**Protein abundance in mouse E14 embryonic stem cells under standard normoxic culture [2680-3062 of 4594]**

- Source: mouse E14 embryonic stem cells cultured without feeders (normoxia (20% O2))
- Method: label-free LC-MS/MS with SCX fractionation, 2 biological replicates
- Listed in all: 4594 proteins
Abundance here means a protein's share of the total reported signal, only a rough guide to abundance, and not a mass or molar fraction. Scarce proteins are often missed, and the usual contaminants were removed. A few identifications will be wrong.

Gene,Protein id,Amount (ppm),Detected in
Slc1a5,P51912,14,2/2
Ddx49,Q4FZF3,14,2/2
Cdca5,Q9CPY3,14,2/2
Stag2,O35638,14,2/2
Kntc1,Q8C3Y4,14,2/2
Cpne3,Q8BT60,14,2/2
Pycr1,Q922W5,14,2/2
Mepce,Q8K3A9,14,2/2
Wac,Q924H7,14,2/2
Smarcal1,Q8BJL0,14,2/2
Acad8,Q9D7B6,14,2/2
Tkfc,Q8VC30,14,2/2
Zranb2,Q9R020,14,2/2
Ap1s1,P61967,14,2/2
Iscu,Q9D7P6,14,2/2
Strn,O55106,14,2/2
Cwf19l2,Q8BG79,14,2/2
Tsnax,Q9QZE7,14,2/2
Tdp1,Q8BJ37,13,2/2
Lrrfip1,Q3UZ39,13,2/2
Sp1,O89090,13,2/2
Ppm1b,P36993,13,2/2
Ttc4,Q8R3H9,13,2/2
Gna13,P27601,13,2/2
Marcks,P26645,13,2/2
Dhx38,Q80X98,13,2/2
Ipo8,Q7TMY7,13,2/2
Hip1,Q8VD75,13,2/2
Asph,Q8BSY0,13,2/2
Ssna1,Q9JJ94,13,2/2
Gak,Q99KY4,13,2/2
Fam162a,Q9D6U8,13,2/2
Nucks1,Q80XU3,13,2/2
Dctd,Q8K2D6,13,2/2
Sec14l1,A8Y5H7,13,2/2
Tet2,Q4JK59,13,2/2
Gpatch4,Q3TFK5,13,2/2
Creb1,Q01147,13,2/2
Brd8,Q8R3B7,13,2/2
Ehmt2,Q9Z148,13,2/2
Setd1a,E9PYH6,13,2/2
Mrps5,Q99N87,13,2/2
Acbd3,Q8BMP6,13,2/2
Rcor1,Q8CFE3,13,2/2
Pdk3,Q922H2,13,2/2
Glrx5,Q80Y14,13,2/2
Igf2r,Q07113,13,2/2
Gnb2,P62880,13,2/2
Ampd2,Q9DBT5,13,2/2
Cog7,Q3UM29,13,2/2
Slc38a4,Q8R1S9,13,2/2
Mrpl4,Q9DCU6,13,2/2
Mrpl58,Q8R035,13,2/2
Hexb,P20060,13,2/2
Map1lc3b,Q9CQV6,13,2/2
Plcg2,Q8CIH5,13,2/2
Pias2,Q8C5D8,13,2/2
Stn1,Q8K2X3,13,2/2
Smg7,Q5RJH6,13,2/2
Lrrc57,Q9D1G5,13,2/2
Pkp2,Q9CQ73,13,2/2
Ptpn1,P35821,13,2/2
Rab3gap1,Q80UJ7,13,2/2
Pom121,Q8K3Z9,13,2/2
Pcyt2,Q922E4,13,2/2
Ankrd28,Q505D1,13,2/2
Mpp7,Q8BVD5,13,2/2
Selenoh,Q3UQA7,13,2/2
Mrps26,Q80ZS3,13,2/2
Pum2,Q80U58,13,2/2
Zfp217,Q3U0X6,13,2/2
Pald1,P70261,13,2/2
Arfgap2,Q99K28,13,2/2
Twnk,Q8CIW5,13,2/2
Plcg1,Q62077,13,2/2
Plekha7,Q3UIL6,13,2/2
Asrgl1,Q8C0M9,13,2/2
Emc7,Q9EP72,13,2/2
Mkln1,O89050,13,2/2
Ndufa2,Q9CQ75,13,1/2
Sun1,Q9D666,13,2/2
Mtfr1l,Q9CWE0,13,2/2
Lgals3,P16110,13,2/2
Mrpl19,Q9D338,13,2/2
Pdxdc1,Q99K01,13,2/2
Alad,P10518,13,2/2
Chchd5,Q9CQP3,13,2/2
Caap1,Q8VDY9,13,2/2
Jade3,Q6IE82,13,2/2
Mvb12a,Q78HU3,13,2/2
Med20,Q9R0X0,13,2/2
Haus6,Q6NV99,13,2/2
Cks2,P56390,13,2/2
Tprkb,Q8QZZ7,12,2/2
Brd9,Q3UQU0,12,2/2
Naa11,Q3UX61,12,1/2
Eno3,P21550,12,2/2
Ints14,Q8R3P6,12,2/2
Bag4,Q8CI61,12,2/2
Tsen34,Q8BMZ5,12,2/2
Mrpl22,Q8BU88,12,2/2
Arid2,E9Q7E2,12,2/2
Ptbp3,Q8BHD7,12,2/2
Ptp4a2/Ptp4a1,O70274,12,2/2
Cdca7,Q9D0M2,12,2/2
Fbxo15,Q9QZN0,12,2/2
Brox,Q8K2Q7,12,2/2
Dcakd,Q8BHC4,12,2/2
Zmynd8,Q3UH28,12,2/2
Sec61g,P60060,12,2/2
Hp1bp3,Q3TEA8,12,2/2
R3hdm1,E9Q9Q2,12,1/2
Uqcc2,Q9CQY6,12,2/2
Nt5c,Q9JM14,12,2/2
Gtpbp10,Q8K013,12,2/2
Pecr,Q99MZ7,12,2/2
Acadsb,Q9DBL1,12,2/2
Hccs,P53702,12,2/2
Toe1,Q9D2E2,12,2/2
Ankfy1,Q810B6,12,2/2
Ppil2,Q9D787,12,2/2
Lrch4,Q921G6,12,2/2
Pmf1,Q9CPV5,12,2/2
Taf4,E9QAP7,12,2/2
Noa1,Q9JJG9,12,2/2
Ice1,E9Q286,12,2/2
Polr3f,Q921X6,12,2/2
Tada3,Q8R0L9,12,2/2
Sgo2a,Q7TSY8,12,2/2
Med27,Q9DB40,12,2/2
Cdc23,Q8BGZ4,12,2/2
Brca1,P48754,12,2/2
Ap1m1,P35585,12,2/2
Clgn,P52194,12,2/2
Osbpl11,Q8CI95,12,2/2
S100a11,P50543,12,2/2
Efhd2,Q9D8Y0,12,2/2
Rars2,Q3U186,12,2/2
Osbpl9,A2A8Z1,12,2/2
Rpp38,Q80UU2,12,2/2
Ubr2,Q6WKZ8,12,2/2
Adar,Q99MU3,12,2/2
Polr3a,B2RXC6,12,2/2
Msh3,P13705,12,2/2
Dhcr24,Q8VCH6,12,2/2
Mapk8,Q91Y86,12,2/2
P4ha1,Q60715,12,2/2
Erc1,Q99MI1,12,2/2
Ephb3/Ephb4,P54754,12,1/2
Rock2,P70336,12,2/2
Tmx3,Q8BXZ1,12,2/2
Cep43,Q66JX5,12,2/2
Ubxn4,Q8VCH8,12,2/2
Rprd2,Q6NXI6,12,2/2
Chchd3,Q9CRB9,12,2/2
Gpbp1,Q6NXH3,12,2/2
Pwwp3a,Q6DID5,12,2/2
Wasf2,Q8BH43,12,2/2
Sec23a,Q01405,12,2/2
Dusp12,Q9D0T2,12,2/2
Slc7a3,P70423,12,2/2
Fdft1,P53798,12,2/2
Aaas,P58742,12,2/2
Capn1,O35350,12,2/2
Tom1,O88746,12,2/2
Pef1,Q8BFY6,12,2/2
Rest,Q8VIG1,12,2/2
Sdcbp,O08992,12,2/2
Ndufs3,Q9DCT2,12,1/2
Rtn3,Q9ES97,12,2/2
Nup210,Q9QY81,12,2/2
Hmgb3,O54879,12,2/2
N4bp2,F8VQG7,11,2/2
Ercc3,P49135,11,2/2
Golga3,P55937,11,2/2
Ciao2b,Q9D187,11,2/2
Trub1,Q8C0D0,11,2/2
Sumf2,Q8BPG6,11,2/2
Llgl2,Q3TJ91,11,2/2
Dars2,Q8BIP0,11,2/2
Brca2,P97929,11,2/2
Commd8,Q9CZG3,11,2/2
Mettl3,Q8C3P7,11,2/2
Myo5a,Q99104,11,2/2
Cog4,Q8R1U1,11,2/2
Eif4enif1,Q9EST3,11,2/2
Peg10,Q7TN75,11,2/2
Jam2,Q9JI59,11,2/2
Gtf3c4,Q8BMQ2,11,2/2
Znf830,Q8R1N0,11,2/2
Dnajc19,Q9CQV7,11,2/2
Polr3b,P59470,11,2/2
Dag1,Q62165,11,2/2
Ttc39b,Q8BYY4,11,2/2
Fndc3a,Q8BX90,11,2/2
Ephx2,P34914,11,2/2
Pask,Q8CEE6,11,2/2
Pak1,O88643,11,2/2
Ndufb7,Q9CR61,11,2/2
Sirt6,P59941,11,2/2
Nop9,Q8BMC4,11,2/2
Phf20,Q8BLG0,11,2/2
Stxbp2,Q64324,11,2/2
Cryzl1,Q921W4,11,2/2
Asdurf,A0A494BB10,11,2/2
Isoc2a,P85094,11,2/2
Myo10,F8VQB6,11,2/2
Tpmt,O55060,11,2/2
Nelfcd,Q922L6,11,2/2
Rasa1,E9PYG6,11,2/2
Nufip1,Q9QXX8,11,2/2
Rsrc1,Q9DBU6,11,2/2
Gtf2h2,Q9JIB4,11,2/2
Hsd17b11,Q9EQ06,11,2/2
Tfe3,Q64092,11,2/2
Aff4,Q9ESC8,11,2/2
Med10,Q9CXU0,11,2/2
Smc6,Q924W5,11,2/2
Med29,Q9DB91,11,2/2
Epop,Q7TNS8,11,2/2
Zfp985,A2A7A5,11,2/2
Pcbp4,P57724,11,2/2
Mtif2,Q91YJ5,11,2/2
Nrbp1,Q99J45,11,2/2
Camsap1,A2AHC3,11,2/2
Paip1,Q8VE62,11,2/2
Nckap1,P28660,11,2/2
Shoc2,O88520,11,2/2
Dus1l,Q8C2P3,11,2/2
Hspa13,Q8BM72,11,2/2
Ankzf1,Q80UU1,11,2/2
Slc35a4,A0A087WQH8,11,1/2
Tbrg1,Q3UB74,11,2/2
Prkar2a,P12367,11,2/2
Zmat3,O54836,11,2/2
Kdm6a,O70546,11,2/2
Nipsnap3b,Q9CQE1,11,2/2
Tppp3,Q9CRB6,11,2/2
Gfm2,Q8R2Q4,11,2/2
Hibch,Q8QZS1,11,2/2
Men1,O88559,11,2/2
Nes,Q6P5H2,11,2/2
Mybl2,P48972,11,2/2
Ncbp2,Q9CQ49,11,2/2
Osbpl8,B9EJ86,11,2/2
Mtor,Q9JLN9,11,2/2
Ube2f,Q9CY34,11,2/2
Nudt2,P56380,11,2/2
F11r,O88792,11,2/2
Mrps21,P58059,11,2/2
Npc2,Q9Z0J0,11,2/2
Ints2,Q80UK8,11,2/2
Prpf18,Q8BM39,10,2/2
Sgf29,Q9DA08,10,2/2
Bcas3,Q8CCN5,10,2/2
Ppp1r12c,Q3UMT1,10,1/2
Kdm4a,Q8BW72,10,2/2
Stk38,Q91VJ4,10,2/2
Fam91a1,Q3UVG3,10,2/2
Smad2/Smad3,Q62432,10,2/2
IntS13,Q8QZV7,10,2/2
Mtr,A6H5Y3,10,2/2
Rhot2,Q8JZN7,10,2/2
Pipox,Q9D826,10,2/2
Srfbp1,Q9CZ91,10,2/2
Hmgn5,Q9JL35,10,2/2
Coq5,Q9CXI0,10,1/2
Dcun1d1,Q9QZ73,10,2/2
Tcf3,P15806,10,2/2
Spc24,Q9D083,10,2/2
Abl2,Q4JIM5,10,2/2
Atg2b,Q80XK6,10,1/2
Ddx55,Q6ZPL9,10,2/2
Mrps16,Q9CPX7,10,2/2
Exoc1,Q8R3S6,10,2/2
Hk1,P17710,10,2/2
Abitram,Q80ZQ9,10,2/2
Camk2g,Q923T9,10,2/2
Gtf3c2,Q8BL74,10,2/2
Gbf1,Q6DFZ1,10,2/2
Kbtbd8,Q3UQV5,10,2/2
Ints1,Q6P4S8,10,2/2
Ugp2,Q91ZJ5,10,2/2
2410004B18Rik,Q9CWU4,10,2/2
Use1,Q9CQ56,10,2/2
Nol12,Q8BG17,10,2/2
Dctn5,Q9QZB9,10,2/2
Cct6b,Q61390,10,2/2
Lamtor2,Q9JHS3,10,2/2
Pls1,Q3V0K9,10,2/2
Hgs,Q99LI8,10,2/2
Rmdn3,Q3UJU9,10,2/2
Pcgf2,P23798,10,2/2
Paox,Q8C0L6,10,2/2
Ube2e1,P52482,10,2/2
Kmt2d,Q6PDK2,10,2/2
Nusap1,Q9ERH4,10,2/2
Mms19,Q9D071,10,2/2
Slc7a1,Q09143,10,2/2
Sh3glb1,Q9JK48,10,2/2
Edrf1,Q6GQV7,10,2/2
Etnk1,Q9D4V0,10,2/2
Yeats2,Q3TUF7,10,2/2
Scaf8,Q6DID3,10,2/2
Psmc3ip,O35047,10,2/2
Naprt,Q8CC86,10,2/2
Ctage5,H3BL19,10,2/2
Ecd,Q9CS74,9.9,2/2
Acsl3,Q9CZW4,9.9,2/2
Arglu1,Q3UL36,9.9,2/2
Bcar1,Q61140,9.9,2/2
Mrps11,Q9DCA2,9.9,2/2
Hspa1a/Hspa1b,Q61696,9.9,2/2
Rbm5,Q91YE7,9.9,2/2
Ngrn,Q99KS2,9.9,2/2
Stx5,Q8K1E0,9.9,2/2
Papss1,Q60967,9.9,2/2
Khdc4,Q3TCX3,9.9,2/2
Gdf3,Q07104,9.9,2/2
Cotl1,Q9CQI6,9.8,1/2
Myo9a,Q8C170,9.8,2/2
Plod3,Q9R0E1,9.8,2/2
Smad4,P97471,9.8,2/2
Rpp40,Q8R1F9,9.8,1/2
Lancl2,Q9JJK2,9.7,2/2
Reps1,O54916,9.7,2/2
Phf10,Q9D8M7,9.7,2/2
Stk26,Q99JT2,9.7,2/2
Spen,Q62504,9.7,2/2
Erf,P70459,9.7,2/2
Ccnt1,Q9QWV9,9.7,2/2
Oxr1,Q4KMM3,9.7,2/2
Tle3,Q08122,9.7,2/2
Fam3c,Q91VU0,9.7,2/2
Folr1,P35846,9.6,2/2
Fntb,Q8K2I1,9.6,2/2
Eif4a2,P10630,9.6,2/2
Zmym2,Q9CU65,9.6,2/2
Patl1,Q3TC46,9.6,2/2
Dock9,Q8BIK4,9.6,1/2
Rbm45,Q8BHN5,9.6,2/2
Cdk5,P49615,9.5,2/2
Map2k6,P70236,9.5,2/2
Zfp292,Q9Z2U2,9.5,2/2
Med14,A2ABV5,9.5,2/2
Zc3h7b,F8VPP8,9.5,2/2
Ndufb8,Q9D6J5,9.5,2/2
Dctn3,Q9Z0Y1,9.5,2/2
Vps16,Q920Q4,9.5,2/2
Txnip,Q8BG60,9.5,2/2
Psmg3,Q9CZH3,9.5,2/2
Lrch2,Q3UMG5,9.5,2/2
Steep1,Q8VDP2,9.5,2/2
Slc35f2,Q7TML3,9.4,2/2
Nxn,P97346,9.4,1/2
Appl1,Q8K3H0,9.4,2/2
Ptpn11,P35235,9.4,2/2
Kank2,Q8BX02,9.4,2/2
Ncor1,Q60974,9.4,2/2
Nom1,Q3UFM5,9.4,2/2
Cltb,Q6IRU5,9.4,2/2
Stx3,Q64704,9.4,2/2
Noct,O35710,9.4,2/2
Tox4,Q8BU11,9.4,2/2
A430005L14Rik,Q80WR5,9.3,2/2
Eloa,Q8CB77,9.3,2/2
Npl,Q9DCJ9,9.3,2/2
Ddx31,Q6NZQ2,9.2,2/2
Triml2,E9PW10,9.2,2/2
Nudt16l1,Q8VHN8,9.2,2/2
Wdr55,Q9CX97,9.2,2/2
Crtap,Q9CYD3,9.2,2/2
Ppfia1,B2RXW8,9.2,2/2
Slc2a3,P32037,9.2,1/2
Eri3,Q8C460,9.2,2/2
Fbxo2,Q80UW2,9.2,2/2
Ino80,Q6ZPV2,9.1,2/2
Raph1,F2Z3U3,9.1,2/2
Atg16l1,Q8C0J2,9.1,2/2
Osgep,Q8BWU5,9.1,2/2
Mcm10,Q0VBD2,9.1,2/2
Nectin2,P32507,9.1,2/2
Ark2n,Q8BH50,9.1,2/2